**KIF27 (Kinesin-like protein KIF27) in Homo sapiens**

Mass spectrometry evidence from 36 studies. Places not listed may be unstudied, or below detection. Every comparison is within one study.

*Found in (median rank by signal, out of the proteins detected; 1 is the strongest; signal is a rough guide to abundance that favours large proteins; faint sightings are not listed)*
BeWo b30 cells; no. 240 of 4000 (1 study)
stool; no. 170 of 370 (1 study)
EBC-1 cells; no. 1000 of 7100 (1 study)
PANC-1 cells; no. 1400 of 5400 (2 studies, 850 to 1900)
SEM cells; no. 2100 of 8100 (1 study)
brain; no. 1600 of 4300 (2 studies, 1500 to 1700)
occipital cortex; no. 1600 of 3800 (1 study)
temporal lobe; no. 1900 of 3800 (1 study)
testis; no. 2500 of 5700 (1 study)
cancer cell lines; no. 2900 of 7300 (1 study)
heart left ventricle; no. 2200 of 4000 (2 studies, 1100 to 3300)
bronchial epithelial cells; no. 2200 of 3700 (1 study)
U-87 MG cells; no. 2700 of 5400 (2 studies, 1400 to 4000)
cerebellum; no. 2400 of 3900 (1 study)
prostate cancer organoids; no. 3700 of 7100 (1 study)
MAST109 cells; no. 4500 of 8700 (1 study)
trophectoderm-like cells; no. 4500 of 8600 (1 study)
T cells; no. 3600 of 5400 (1 study)
KCNR cells; no. 5000 of 8700 (1 study)
mammary xenograft tumor (Homo sapiens with Mus musculus); no. 4900 of 8100 (1 study)
HCT116 cells; no. 5700 of 11000 (1 study)
induced pluripotent stem cells; no. 4900 of 7800 (1 study)
melanoma; no. 4900 of 7300 (1 study)
Mast97 cells; no. 5300 of 8700 (1 study)
Merkel cell carcinoma xenograft tumor (Homo sapiens with Mus musculus); no. 6000 of 11000 (1 study)
D283 Med cells; no. 6600 of 9600 (1 study)

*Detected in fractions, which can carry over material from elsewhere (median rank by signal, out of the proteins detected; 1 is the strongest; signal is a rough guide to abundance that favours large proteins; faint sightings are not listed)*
MIHA cells, extracellular vesicles; no. 390 of 1800 (1 study)
MDA-MB-231 cells, mitochondria; no. 540 of 2100 (1 study)

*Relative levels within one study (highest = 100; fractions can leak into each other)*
MHH-CALL-3 cells 100, Kasumi-10 cells 96, MOLT-14 cells 94, LC4-1 cells 88, down to Jurkat cells 33
MDA-MB-231 cells mitochondria 100, MCF-12F cells mitochondria 41, T47D cells mitochondria 5

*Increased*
gemcitabine (20 nM, 24 h) vs untreated — human A375 melanoma cells — 1.6x (n=3)
osteogenic induction for 14 days vs growth medium (day 0), mock control cells — human ASC/TERT1 adipose-derived mesenchymal stem cells carrying an empty vector — 4.3x (n=3)
activation for 18 h vs unstimulated — human Jurkat T cells — 1.6x (n=3)
large cell neuroendocrine carcinoma vs adenocarcinoma — early-stage non-small cell lung cancer tumours — 1.4x (n=10)
Sertoli cell only syndrome vs obstructive azoospermia with normal spermatogenesis — formalin-fixed paraffin-embedded testis biopsies from men with azoospermia — 2x (n=9)
DON plus prostratin vs untreated — human U1 promonocytic cells latently infected with HIV-1 — 2.2x (n=3)

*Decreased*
day 2 vs day 0 of neuronal differentiation — H9 human embryonic stem cells differentiating into induced neurons by NGN2 induction — 1.8x (n=2)
day 4 vs day 0 of neuronal differentiation — H9 human embryonic stem cells differentiating into induced neurons by NGN2 induction — 1.8x (n=2)
day 6 vs day 0 of neuronal differentiation — H9 human embryonic stem cells differentiating into induced neurons by NGN2 induction — 2.5x (n=2)
day 8 vs day 0 of neuronal differentiation — H9 human embryonic stem cells differentiating into induced neurons by NGN2 induction — 1.3x (n=2); this study has 2 more such comparisons
day 14 of neuronal induction vs undifferentiated iPSCs — human iPSC-derived cells carrying doxycycline-inducible NGN2, cultured feeder-free — 2.4x (n=3)

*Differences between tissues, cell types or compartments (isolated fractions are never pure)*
FOXJ1-positive vs FOXJ1-negative epithelium — laser-microdissected epithelial cells from human fallopian tube lesions and high-grade serous carcinoma — 1.6x higher (n=25)